Title: scrn2 Secernin-2 in Danio rerio

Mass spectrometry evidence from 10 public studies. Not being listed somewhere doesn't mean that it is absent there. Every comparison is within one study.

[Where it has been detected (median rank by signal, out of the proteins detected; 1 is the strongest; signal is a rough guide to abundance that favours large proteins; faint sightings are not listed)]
- retina  #250 of 1300 (1 study)
- brain  #300 of 800 (1 study)
- atrium  #1700 of 5300 (1 study)
- heart  #800 of 1200 (1 study)
- ventricle  #1800 of 5000 (1 study)
- eye  #1600 of 2700 (1 study)
- PAC2 cells  #3000 of 6400 (1 study)
- sperm  #3200 of 4700 (1 study)
- larva  #3800 of 6000 (1 study)
- embryo  #3800 of 5700 (2 studies, 2400 to 5300)

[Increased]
- zebrafish PAC2 embryonic cell line cultured cells | day 28 (late stationary phase) vs day 4 (early exponential phase) | 2.5-fold (n=3)
- zebrafish PAC2 embryonic cell line cultured cells | day 18 (early stationary phase) vs day 7 (mid-exponential phase) | 2.2-fold (n=3)